Title: RABD2A – Ras-related protein RABD2a, Arabidopsis thaliana

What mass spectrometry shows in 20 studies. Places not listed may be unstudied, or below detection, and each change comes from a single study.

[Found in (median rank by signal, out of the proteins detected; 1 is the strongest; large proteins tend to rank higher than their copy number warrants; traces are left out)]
  root | #1700 of 6600 (5 studies, 950 to 2200)
  seed | #1900 of 7800 (1 study)
  seedling | #1600 of 5600 (8 studies, middle half 1200 to 2300)
  shoot | #1700 of 5200 (4 studies, 1000 to 2200)
  whole plant | #2600 of 4600 (5 studies, 1200 to 5200)
  cell suspension culture | #2800 of 4800 (1 study)

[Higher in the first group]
  G. diazotrophicus PAL5 volatiles (21 days) vs no volatiles — roots of Arabidopsis thaliana seedlings — 2x (n=3)
  nitrogen starvation vs control with nitrogen, in atg7 knockout — Arabidopsis thaliana plants — 1.6x (n=4)
  nitrogen starvation vs control with nitrogen, in atg8 nine-gene mutant — Arabidopsis thaliana plants — 1.6x (n=4)

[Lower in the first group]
  96 h white light vs 0 h (etiolated) — whole seedlings of Arabidopsis thaliana Col-0 grown 3 days in the dark — 1.6x (n=3)
  carbon starvation vs control with carbon — Arabidopsis thaliana Col-0 plants — 2.1x (n=4)